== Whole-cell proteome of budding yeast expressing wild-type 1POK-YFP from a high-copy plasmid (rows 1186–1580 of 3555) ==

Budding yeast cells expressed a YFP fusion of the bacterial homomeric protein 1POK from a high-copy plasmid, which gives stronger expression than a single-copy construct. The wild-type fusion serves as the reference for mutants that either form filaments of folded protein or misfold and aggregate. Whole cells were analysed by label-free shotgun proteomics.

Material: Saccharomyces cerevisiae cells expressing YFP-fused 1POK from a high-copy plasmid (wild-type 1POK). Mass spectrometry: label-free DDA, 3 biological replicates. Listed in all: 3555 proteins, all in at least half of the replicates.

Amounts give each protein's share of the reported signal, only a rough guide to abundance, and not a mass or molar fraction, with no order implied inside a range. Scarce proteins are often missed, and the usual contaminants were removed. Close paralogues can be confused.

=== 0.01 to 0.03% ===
symbol	accession	protein
ABF1	P14164	ARS-binding factor 1
ADE8	P04161	Phosphoribosylglycinamide formyltransferase
AIM21	P40563	Altered inheritance of mitochondria protein 21
AIM41	Q12032	Altered inheritance of mitochondria protein 41, mitochondrial
AIM6	Q07716	Altered inheritance of mitochondria protein 6
ANP1	P32629	Mannan polymerase II complex ANP1 subunit
AOS1	Q06624	DNA damage tolerance protein RHC31
APL3	P38065	AP-2 complex subunit alpha
APL4	Q12028	AP-1 complex subunit gamma-1
ARC18	Q05933	Actin-related protein 2/3 complex subunit 3
ARF1	P11076	ADP-ribosylation factor 1
ARP5	P53946	Actin-related protein 5
ARP7	Q12406	Actin-related protein 7
ARP9	Q05123	Actin-like protein ARP9
ASP1	P38986	L-asparaginase 1
ATF2	P53296	Alcohol O-acetyltransferase 2
ATX1	P38636	Copper chaperone ATX1
BCP1	Q06338	Protein BCP1
BNA5	Q05979	Kynureninase
BRE1	Q07457	E3 ubiquitin-protein ligase BRE1
BZZ1	P38822	Protein BZZ1
CAB2	P40506	Phosphopantothenate--cysteine ligase CAB2
CBF1	P17106	Centromere-binding protein 1
CCA1	P21269	CCA tRNA nucleotidyltransferase, mitochondrial
CCC1	P47818	Protein CCC1
CCR4	P31384	CCR4-Not complex 3'-5'-exoribonuclease subunit Ccr4
CDC21	P06785	Thymidylate synthase
CDC24	P11433	Cell division control protein 24
CDC9	P04819	DNA ligase 1
CEX1	Q12453	Cytoplasmic export protein 1
CGI121	Q03705	EKC/KEOPS complex subunit CGI121
CIR2	Q08822	Probable electron transfer flavoprotein-ubiquinone oxidoreductase, mitochondrial
CKA1	P15790	Casein kinase II subunit alpha
CMK1	P27466	Calcium/calmodulin-dependent protein kinase I
CNB1	P25296	Calcineurin subunit B
COG3	P40094	Conserved oligomeric Golgi complex subunit 3
COX5A	P00424	Cytochrome c oxidase subunit 5A, mitochondrial
COY1	P34237	Protein CASP
CPR3	P25719	Peptidyl-prolyl cis-trans isomerase C, mitochondrial
CSL4	P53859	Exosome complex component CSL4
CTT1	P06115	Catalase T
DDI1	P40087	DNA damage-inducible protein 1
DID2	P69771	Vacuolar protein-sorting-associated protein 46
DIM1	P41819	Dimethyladenosine transferase
DJP1	P40564	DnaJ-like protein 1
DLD1	P32891	D-lactate dehydrogenase [cytochrome] 1, mitochondrial
DLD2	P46681	D-2-hydroxyglutarate--pyruvate transhydrogenase DLD2
DOM34	P33309	Protein DOM34
DOT5	P40553	Peroxiredoxin DOT5
DPH2	P32461	2-(3-amino-3-carboxypropyl)histidine synthase subunit 2
DTD1	Q07648	D-aminoacyl-tRNA deacylase
EBP2	P36049	rRNA-processing protein EBP2
ECM1	P39715	Shuttling pre-60S factor ECM1
EFR3	Q03653	Protein EFR3
EMP47	P43555	Protein EMP47
ENT2	Q05785	Epsin-2
ERG12	P07277	Mevalonate kinase
ERV41	Q04651	ER-derived vesicles protein ERV41
ESC1	Q03661	Silent chromatin protein ESC1
FIS1	P40515	Mitochondrial fission 1 protein
FKS3	Q04952	1,3-beta-glucan synthase component FKS3
FMP41	P53889	Oxaloacetate tautomerase FMP41, mitochondrial
GAS1	P22146	1,3-beta-glucanosyltransferase GAS1
GDB1	Q06625	Glycogen debranching enzyme
GET1	P53192	Golgi to ER traffic protein 1
GIP3	Q03016	GLC7-interacting protein 3
GLC8	P41818	Protein GLC8
GOR1	P53839	Glyoxylate reductase 1
GPI16	P38875	GPI transamidase component GPI16
GPI17	Q04080	GPI transamidase component GPI17
GRH1	Q04410	GRASP65 homolog protein 1
GYL1	Q04322	Probable GTPase-activating protein GYL1
GYP5	Q12344	GTPase-activating protein GYP5
HAT2	P39984	Histone acetyltransferase type B subunit 2
HEM3	P28789	Porphobilinogen deaminase
HIS6	P40545	1-(5-phosphoribosyl)-5-[(5-phosphoribosylamino)methylideneamino] imidazole-4-carboxamide isomerase
HOC1	P47124	Putative glycosyltransferase HOC1
HOG1	P32485	Mitogen-activated protein kinase HOG1
HPM1	P40481	Histidine protein methyltransferase 1
HSE1	P38753	Class E vacuolar protein-sorting machinery protein HSE1
HSL1	P34244	Probable serine/threonine-protein kinase HSL1
HSP42	Q12329	Heat shock protein 42
IML2	P47031	Inclusion body clearance protein IML2
INO80	P53115	Chromatin-remodeling ATPase INO80
ISD11	Q6Q560	Protein ISD11
KAP114	P53067	Importin subunit beta-5
KEX1	P09620	Pheromone-processing carboxypeptidase KEX1
KRE2	P27809	Glycolipid 2-alpha-mannosyltransferase
KRE5	P22023	Killer toxin-resistance protein 5
KRR1	P25586	KRR1 small subunit processome component
KTR3	P38130	Probable mannosyltransferase KTR3
KTR4	P38131	Probable mannosyltransferase KTR4
LCB1	P25045	Serine palmitoyltransferase 1
LCB2	P40970	Serine palmitoyltransferase 2
LEC1	Q06839	PX domain-containing protein LEC1
LSB1	P53281	LAS seventeen-binding protein 1
LSB5	P25369	LAS seventeen-binding protein 5
LSM6	Q06406	LSM complex subunit LSM6
LTV1	P34078	Protein LTV1
MAD1	P40957	Spindle assembly checkpoint component MAD1
MCX1	P38323	ATP-dependent clpX-like chaperone, mitochondrial
MDG1	P53885	Signal transduction protein MDG1
MEF1	P25039	Elongation factor G, mitochondrial
MET10	P39692	Sulfite reductase [NADPH] flavoprotein component
MET12	P46151	Methylenetetrahydrofolate reductase 1
MEU1	Q07938	S-methyl-5'-thioadenosine phosphorylase
MGM101	P32787	Mitochondrial genome maintenance protein MGM101
MHP1	P43638	MAP-homologous protein 1
MLC2	Q06580	Myosin light chain 2
MLP2	P40457	Protein MLP2
MNN11	P46985	Probable alpha-1,6-mannosyltransferase MNN11
MNN9	P39107	Mannan polymerase complexes subunit MNN9
MOT1	P32333	TATA-binding protein-associated factor MOT1
MPD2	Q99316	Protein disulfide isomerase MPD2
MSC6	Q08818	Meiotic sister-chromatid recombination protein 6, mitochondrial
MSH2	P25847	DNA mismatch repair protein MSH2
MSN5	P52918	Protein MSN5
MSS116	P15424	ATP-dependent RNA helicase MSS116, mitochondrial
MSS51	P32335	Protein MSS51, mitochondrial
MVP1	P40959	Sorting nexin MVP1
MXR1	P40029	Peptide methionine sulfoxide reductase
MYO3	P36006	Myosin-3
NAM7	P30771	ATP-dependent helicase NAM7
NAS6	P50086	Probable 26S proteasome regulatory subunit p28
NBA1	Q08229	Protein NBA1
NDI1	P32340	Rotenone-insensitive NADH-ubiquinone oxidoreductase, mitochondrial
NHP6A	P11632	Non-histone chromosomal protein 6A
NMD3	P38861	60S ribosomal export protein NMD3
NOP16	P40007	Nucleolar protein 16
NOP9	P47077	Nucleolar protein 9
NPA3	P47122	GPN-loop GTPase 1
NRD1	P53617	Protein NRD1
NSA2	P40078	Ribosome biogenesis protein NSA2
OSH2	Q12451	Oxysterol-binding protein homolog 2
OSH6	Q02201	Oxysterol-binding protein homolog 6
OSH7	P38755	Oxysterol-binding protein homolog 7
OSM1	P21375	Fumarate reductase 2
PAF1	P38351	RNA polymerase II-associated protein 1
PAN3	P36102	PAN2-PAN3 deadenylation complex subunit PAN3
PBP1	P53297	PAB1-binding protein 1
PBR1	P53878	Uncharacterized oxidoreductase YNL181W
PBS2	P08018	MAP kinase kinase PBS2
PBY1	P38254	Probable tubulin--tyrosine ligase PBY1
PEX14	P53112	Peroxisomal membrane protein PEX14
PHO85	P17157	Cyclin-dependent protein kinase PHO85
PKC1	P24583	Protein kinase C-like 1
PLP2	Q12017	Phosducin-like protein 2
PMR1	P13586	Calcium-transporting ATPase 1
PMT2	P31382	Dolichyl-phosphate-mannose--protein mannosyltransferase 2
PNP1	Q05788	Purine nucleoside phosphorylase
POL12	P38121	DNA polymerase alpha subunit B
PRM15	Q03262	Phosphoribomutase
PRS4	P38063	Ribose-phosphate pyrophosphokinase 4
PTH2	P34222	Peptidyl-tRNA hydrolase 2
PUF4	P25339	Pumilio homology domain family member 4
PWP2	P25635	Periodic tryptophan protein 2
PYC1	P11154	Pyruvate carboxylase 1
RAI1	P53063	Decapping nuclease RAI1
RAT1	Q02792	5'-3' exoribonuclease 2
REB1	P21538	DNA-binding protein REB1
REG1	Q00816	Resistance to glucose repression protein 1
RET3	P53600	Coatomer subunit zeta
RFC4	P40339	Replication factor C subunit 4
RGD2	P43556	Rho-GTPase-activating protein RGD2
RIP1	P08067	Cytochrome b-c1 complex subunit Rieske, mitochondrial
RKM1	Q08961	Ribosomal lysine N-methyltransferase 1
RMT2	Q03305	Protein arginine N-methyltransferase 2
RPA12	P32529	DNA-directed RNA polymerase I subunit RPA12
RPB4	P20433	DNA-directed RNA polymerase II subunit RPB4
RPB8	P20436	DNA-directed RNA polymerases I, II, and III subunit RPABC3
RPL21A	Q02753	Large ribosomal subunit protein eL21A
RPL24A	P04449	Large ribosomal subunit protein eL24A
RPL33B	P41056	Large ribosomal subunit protein eL33B
RPN13	O13563	26S proteasome regulatory subunit RPN13
RRP1	P35178	Ribosomal RNA-processing protein 1
RRP43	P25359	Exosome complex component RRP43
RRP6	Q12149	Exosome complex exonuclease RRP6
RRP9	Q06506	Ribosomal RNA-processing protein 9
RSA3	Q05942	Ribosome assembly protein 3
RSC3	Q06639	Chromatin structure-remodeling complex protein RSC3
RSC58	Q07979	Chromatin structure-remodeling complex protein RSC58
RSC6	P25632	Chromatin structure-remodeling complex protein RSC6
RSC9	Q03124	Chromatin structure-remodeling complex subunit RSC9
RSM23	Q01163	Small ribosomal subunit protein mS29
RSR1	P13856	Ras-related protein RSR1
RTT103	Q05543	Regulator of Ty1 transposition protein 103
RTT106	P40161	Histone chaperone RTT106
RUP1	Q12242	UBA domain-containing protein RUP1
SAP190	P36123	SIT4-associating protein SAP190
SCD6	P45978	Protein SCD6
SDS23	P53172	Protein SDS23
SDS24	P38314	Protein SDS24
SEC1	P30619	Protein transport protein SEC1
SEC10	Q06245	Exocyst complex component SEC10
SEC3	P33332	Exocyst complex component SEC3
SEC65	P29478	Signal recognition particle subunit SEC65
SEC9	P40357	Protein transport protein SEC9
SEG1	Q04279	Eisosome protein SEG1
SEH1	P53011	Nucleoporin SEH1
SER2	P42941	Phosphoserine phosphatase
SFA1	P32771	S-(hydroxymethyl)glutathione dehydrogenase
SGM1	P47166	Protein SGM1
SGT1	Q08446	Protein SGT1
SHE3	P38272	SWI5-dependent HO expression protein 3
SIL1	Q08199	Nucleotide exchange factor SIL1
SLC1	P33333	1-acyl-sn-glycerol-3-phosphate acyltransferase
SLK19	Q08581	Kinetochore protein SLK19
SMC1	P32908	Structural maintenance of chromosomes protein 1
SMC3	P47037	Structural maintenance of chromosomes protein 3
SMY2	P32909	Protein SMY2
SNF1	P06782	Carbon catabolite-derepressing protein kinase
SOL2	P37262	6-phosphogluconolactonase-like protein 2
SPB1	P25582	27S pre-rRNA (guanosine(2922)-2'-O)-methyltransferase
SPB4	P25808	ATP-dependent rRNA helicase SPB4
SRB2	P34162	Mediator of RNA polymerase II transcription subunit 20
SRP102	P36057	Signal recognition particle receptor subunit beta
SSQ1	Q05931	Iron-sulfur cluster biogenesis chaperone, mitochondrial
STT4	P37297	Phosphatidylinositol 4-kinase STT4
STU2	P46675	Protein STU2
STV1	P37296	V-type proton ATPase subunit a, Golgi isoform
SYT1	Q06836	Arf guanine nucleotide exchange factor SYT1
TAN1	P53072	tRNA acetyltransferase TAN1
TDA10	P42938	Probable ATP-dependent kinase TDA10
TFA2	P36145	Transcription initiation factor IIE subunit beta
TIM13	P53299	Mitochondrial import inner membrane translocase subunit TIM13
TIP20	P33891	Protein transport protein TIP20
TMA20	P89886	Translation machinery-associated protein 20
TMA46	Q12000	Translation machinery-associated protein 46
TOA2	P32774	Transcription initiation factor IIA subunit 2
TOP1	P04786	DNA topoisomerase 1
TRM44	Q02648	tRNA (uracil-O(2)-)-methyltransferase
TRM5	P38793	tRNA (guanine(37)-N(1))-methyltransferase
TRM8	Q12009	tRNA (guanine-N(7)-)-methyltransferase
TRS31	Q03337	Trafficking protein particle complex subunit 31
TYW1	Q08960	S-adenosyl-L-methionine-dependent tRNA 4-demethylwyosine synthase
UBA4	P38820	Adenylyltransferase and sulfurtransferase UBA4
UBC4	P15731	Ubiquitin-conjugating enzyme E2 4
UBP1	P25037	Ubiquitin carboxyl-terminal hydrolase 1
UBR1	P19812	E3 ubiquitin-protein ligase UBR1
UTP7	P40055	U3 small nucleolar RNA-associated protein 7
VAC14	Q06708	Vacuole morphology and inheritance protein 14
WWM1	P43582	WW domain-containing protein WWM1
XPT1	P47165	Xanthine phosphoribosyltransferase 1
YBR085C-A	O43137	Uncharacterized protein YBR085C-A
YCF1	P39109	Metal resistance protein YCF1
YCR090C	P25654	UPF0587 protein YCR090C
YDL086W	Q07505	Putative carboxymethylenebutenolidase
YER134C	P40081	Putative magnesium-dependent phosphatase YER134C
YFR006W	P43590	Uncharacterized peptidase YFR006W
YGK1	P53144	5'-deoxynucleotidase YGK1
YGL039W	P53183	Putative uncharacterized oxidoreductase YGL039W
YGR210C	P42942	Uncharacterized GTP-binding protein YGR210C
YHM2	Q04013	Citrate/oxoglutarate carrier protein
YIL108W	P40483	Putative zinc metalloproteinase YIL108W
YIM1	P28625	Protein YIM1
YIR035C	P40579	Uncharacterized oxidoreductase YIR035C
YJR096W	P47137	Uncharacterized oxidoreductase YJR096W
YJU3	P28321	Monoglyceride lipase
YKR070W	P36151	Mitochondrial hydrolase YKR070W
YLH47	Q06493	LETM1 domain-containing protein YLH47, mitochondrial
YLR287C	Q05881	Uncharacterized protein YLR287C
YMC1	P32331	Mitochondrial glycine transporter YMC1
YME2	P32843	Mitochondrial escape protein 2
YML079W	Q03629	Uncharacterized protein YML079W
YMR074C	Q04773	Uncharacterized protein YMR074C
YPD1	Q07688	Phosphorelay intermediate protein YPD1
YRA2	P36036	RNA annealing protein YRA2
YVH1	Q02256	Tyrosine-protein phosphatase YVH1
ZNG1	P53729	Zinc-regulated GTPase metalloprotein activator 1
ZRT1	P32804	Zinc-regulated transporter 1

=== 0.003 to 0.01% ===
symbol	accession	protein
AAT1	Q01802	Aspartate aminotransferase, mitochondrial
ADP1	P25371	Probable ATP-dependent permease
AIM2	P39721	Protein AIM2
ALB1	P47019	Ribosome biogenesis protein ALB1
APM3	P38153	AP-3 complex subunit mu
ARP8	Q12386	Actin-like protein ARP8
AVL9	Q12500	Late secretory pathway protein AVL9
BET4	Q00618	Geranylgeranyl transferase type-2 subunit alpha
BOS1	P25385	Protein transport protein BOS1
CBP3	P21560	Protein CBP3, mitochondrial
CDC55	Q00362	Protein phosphatase PP2A regulatory subunit B
CKB1	P43639	Casein kinase II subunit beta
CMS1	Q07897	Protein CMS1
COG4	Q06096	Conserved oligomeric Golgi complex subunit 4
COG6	P53959	Conserved oligomeric Golgi complex subunit 6
COG7	P53195	Conserved oligomeric Golgi complex subunit 7
COG8	Q04632	Conserved oligomeric Golgi complex subunit 8
COX5B	P00425	Cytochrome c oxidase subunit 5B, mitochondrial
CUE1	P38428	Coupling of ubiquitin conjugation to ER degradation protein 1
DDR48	P18899	Stress protein DDR48
DOG2	P38773	2-deoxyglucose-6-phosphate phosphatase 2
DPB4	Q04603	DNA polymerase epsilon subunit D
DSD1	P53095	D-serine dehydratase
DYN2	Q02647	Dynein light chain 1, cytoplasmic
EHD3	P28817	Small ribosomal subunit protein mS47
EMP24	P32803	Endosomal protein P24B
EPS1	P40557	ER-retained PMA1-suppressing protein 1
EXO84	P38261	Exocyst complex component EXO84
FAB1	P34756	1-phosphatidylinositol 3-phosphate 5-kinase FAB1
GCD14	P46959	tRNA (adenine(58)-N(1))-methyltransferase catalytic subunit TRM61
GDH2	P33327	NAD-specific glutamate dehydrogenase
GIM3	P53900	Prefoldin subunit 4
GLO2	Q05584	Hydroxyacylglutathione hydrolase, cytoplasmic isozyme
GSY1	P23337	Glycogen [starch] synthase isoform 1
HAT1	Q12341	Histone acetyltransferase type B catalytic subunit
HSM3	P38348	DNA mismatch repair protein HSM3
ISW2	Q08773	ISWI chromatin-remodeling complex ATPase ISW2
ITC1	P53125	Imitation switch two complex protein 1
JIP5	Q06214	WD repeat-containing protein JIP5
KEL3	Q08979	Kelch repeat-containing protein 3
KTI12	P34253	Protein KTI12
LAA1	P39526	AP-1 accessory protein LAA1
LEO1	P38439	RNA polymerase-associated protein LEO1
MAM33	P40513	Mitochondrial acidic protein MAM33
MNS1	P32906	Endoplasmic reticulum mannosyl-oligosaccharide 1,2-alpha-mannosidase
MTR10	Q99189	mRNA transport regulator MTR10
NAB6	Q03735	RNA-binding protein NAB6
NAT5	Q08689	N-alpha-acetyltransferase NAT5
NIP7	Q08962	60S ribosome subunit biogenesis protein NIP7
NNR2	P36059	ATP-dependent (S)-NAD(P)H-hydrate dehydratase
NNT1	Q05874	Protein N-terminal and lysine N-methyltransferase EFM7
NOC4	Q06512	Nucleolar complex protein 4
NUT1	P53114	Mediator of RNA polymerase II transcription subunit 5
OST3	P48439	Dolichyl-diphosphooligosaccharide--protein glycosyltransferase subunit 3
PBP4	Q07362	Protein PBP4
PDR17	P53844	Phosphatidylinositol transfer protein PDR17
PGA2	P53903	Processing of GAS1 and ALP protein 2
PHO91	P27514	Low-affinity phosphate transporter PHO91
POL3	P15436	DNA polymerase delta catalytic subunit
PPH22	P23595	Serine/threonine-protein phosphatase PP2A-2 catalytic subunit
PRE1	P22141	Proteasome subunit beta type-4
PRE2	P30656	Proteasome subunit beta type-5
PSG1	P36081	PMA1 stabilization in the Golgi protein 1
PTA1	Q01329	Pre-tRNA-processing protein PTA1
PTC5	Q12511	[Pyruvate dehydrogenase [acetyl-transferring]]-phosphatase 1, mitochondrial
RAD27	P26793	Flap endonuclease 1
RAS1	P01119	Ras-like protein 1
RCF2	P53721	Respiratory supercomplex factor 2, mitochondrial
REH1	Q06709	Cytoplasmic 60S subunit biogenesis factor REH1
REP1	P03871	Partitioning protein REP1
RIB1	P38066	GTP cyclohydrolase-2
RNA14	P25298	mRNA 3'-end-processing protein RNA14
RPB7	P34087	DNA-directed RNA polymerase II subunit RPB7
RPC17	P47076	DNA-directed RNA polymerase III subunit RPC9
RPC37	P36121	DNA-directed RNA polymerase III subunit RPC5
RPC53	P25441	DNA-directed RNA polymerase III subunit RPC4
RPL14A	P36105	Large ribosomal subunit protein eL14A
RPL36A	P05745	Large ribosomal subunit protein eL36A
RPL42A	P0CX27	Large ribosomal subunit protein eL42A
RPL7A	P05737	Large ribosomal subunit protein uL30A
RPS9A	O13516	Small ribosomal subunit protein uS4A
RQC1	Q05468	Ribosome quality control complex subunit 1
RRP15	Q06511	Ribosomal RNA-processing protein 15
RRP42	Q12277	Exosome complex component RRP42
RRP45	Q05636	Exosome complex component RRP45
RRP8	P38961	25S rRNA (adenine(645)-N(1))-methyltransferase
RSC2	Q06488	Chromatin structure-remodeling complex subunit RSC2
RSM7	P47150	Small ribosomal subunit protein uS7m
RTF1	P53064	RNA polymerase-associated protein RTF1
RTT102	P53330	Regulator of Ty1 transposition protein 102
RUD3	Q12234	GRIP domain-containing protein RUD3
SEC62	P21825	Translocation protein SEC62
SEC8	P32855	Exocyst complex component SEC8
SEN1	Q00416	Helicase SEN1
SLH1	P53327	RQC trigger complex helicase SLH1
SLT2	Q00772	Mitogen-activated protein kinase SLT2/MPK1
SLX9	P53251	Ribosome biogenesis protein SLX9
SML1	Q04964	Ribonucleotide reductase inhibitor protein SML1
SNF7	P39929	Vacuolar-sorting protein SNF7
SNQ2	P32568	Protein SNQ2
SPC3	Q12133	Signal peptidase complex subunit 3
SSB2	P40150	Ribosome-associated molecular chaperone SSB2
SST2	P11972	Protein SST2
STE20	Q03497	Serine/threonine-protein kinase STE20
SUM1	P46676	Suppressor of mar1-1 protein
SYH1	Q02875	SMY2 homolog 2
TAF12	Q03761	SAGA complex/transcription factor TFIID complex subunit TAF12
TAH11	P47112	Cell division cycle protein CDT1
TAO3	P40468	Cell morphogenesis protein PAG1
TFG2	P41896	Transcription initiation factor IIF subunit beta
TIM23	P32897	Mitochondrial import inner membrane translocase subunit TIM23
TKL2	P33315	Transketolase 2
TRM732	Q03496	tRNA (32-2'-O)-methyltransferase regulator TRM732
UBX4	P54730	UBX domain-containing protein 4
UTP5	Q04177	U3 small nucleolar RNA-associated protein 5
UTP6	Q02354	U3 small nucleolar RNA-associated protein 6
VMA7	P39111	V-type proton ATPase subunit F
VPS35	P34110	Vacuolar protein sorting-associated protein 35
VPS53	P47061	Vacuolar protein sorting-associated protein 53
YGL041W-A	P0C5N3	Uncharacterized protein YGL041W-A, mitochondrial
YHR112C	P38716	Uncharacterized trans-sulfuration enzyme YHR112C
YLR361C-A	Q3E795	Uncharacterized protein YLR361C-A
YML6	P51998	Large ribosomal subunit protein uL4m
YMR124W	P39523	Uncharacterized protein YMR124W
YRB30	P53107	Ran-specific GTPase-activating protein 30